**Pseudomonas aeruginosa PA14_46890, Putative short-chain dehydrogenase**

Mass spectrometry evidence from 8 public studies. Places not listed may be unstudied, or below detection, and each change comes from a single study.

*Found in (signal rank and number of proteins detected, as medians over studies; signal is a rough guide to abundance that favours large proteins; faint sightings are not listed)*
cultured cells	#390 of 2600 (7 studies, 150 to 1300)
pellicle biofilm	#990 of 1800 (1 study)

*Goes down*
Pseudomonas aeruginosa UCBPP-PA14 cells in MOPS minimal medium | nutrient-replete growth vs 48 h nitrogen starvation | 7.9× (n=4)
Pseudomonas aeruginosa PA14 liquid cultures | 3 h vs 1 h of growth | 4.3× (n=4)
Pseudomonas aeruginosa PA14 liquid cultures | 6 h vs 1 h of growth | 1.6× (n=4)